ZMAT2 (U1-type domain-containing protein) in Gallus gallus [Q5ZIF6]

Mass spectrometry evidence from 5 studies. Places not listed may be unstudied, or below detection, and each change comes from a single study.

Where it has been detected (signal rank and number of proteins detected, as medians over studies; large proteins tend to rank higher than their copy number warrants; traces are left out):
  bursa of Fabricius (Gallus gallus with Reticuloendotheliosis virus) — no. 3400 of 5600 (1 study)
  chondrogenic micromass culture — no. 3800 of 5900 (1 study)
  DT40 cells — no. 3900 of 6100 (1 study)

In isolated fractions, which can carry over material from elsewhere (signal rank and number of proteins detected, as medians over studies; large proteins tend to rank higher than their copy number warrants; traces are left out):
  DT40 cells, chromatin — no. 870 of 4200 (1 study)

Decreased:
  chondrogenic micromass cultures from chicken embryonic limb bud chondroprogenitor cells | day 15 vs day 1 of chondrogenic culture | 1.9x (n=3)
  chondrogenic micromass cultures from chicken embryonic limb bud chondroprogenitor cells | day 6 vs day 1 of chondrogenic culture | 1.7x (n=3)

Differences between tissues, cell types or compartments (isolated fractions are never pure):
  Gallus gallus embryo cells | migrasomes (collagen) vs cell body | 3.1x lower (n=3)
  Gallus gallus embryo cells | migrasomes (trypsin) vs cell body | 3.1x lower (n=2)